Candida albicans glutamate-5-semialdehyde dehydrogenase (PRO2)

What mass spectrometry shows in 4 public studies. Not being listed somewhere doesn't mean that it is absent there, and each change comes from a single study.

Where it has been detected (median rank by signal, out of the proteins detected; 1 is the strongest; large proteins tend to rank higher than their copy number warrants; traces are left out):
cultured cells: no. 600 of 3600 (3 studies, 510 to 820)
bone marrow-derived macrophages (Mus musculus with Candida albicans): no. 2500 of 9300 (1 study)

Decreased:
Spider medium vs YNB minimal medium, in Candida albicans SC5314 cells: 1.8-fold (n=4)